Title: ST3GAL3, CMP-N-acetylneuraminate-beta-1,4-galactoside alpha-2,3-sialyltransferase in Homo sapiens

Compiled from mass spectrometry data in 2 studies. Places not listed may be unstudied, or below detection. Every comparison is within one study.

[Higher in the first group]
• day 1 vs day 0 of neuronal differentiation — H9 human embryonic stem cells differentiating into induced neurons by NGN2 induction — 1.9× (n=2)
• day 2 vs day 0 of neuronal differentiation — H9 human embryonic stem cells differentiating into induced neurons by NGN2 induction — 3.7× (n=2)
• day 4 vs day 0 of neuronal differentiation — H9 human embryonic stem cells differentiating into induced neurons by NGN2 induction — 5.1× (n=2)
• day 6 vs day 0 of neuronal differentiation — H9 human embryonic stem cells differentiating into induced neurons by NGN2 induction — 6.5× (n=2); this study has 3 more such comparisons
• differentiation for 10 days vs undifferentiated, wild type — human SH-SY5Y neuroblastoma cells — quantified only in WT differentiated 10 (n=3)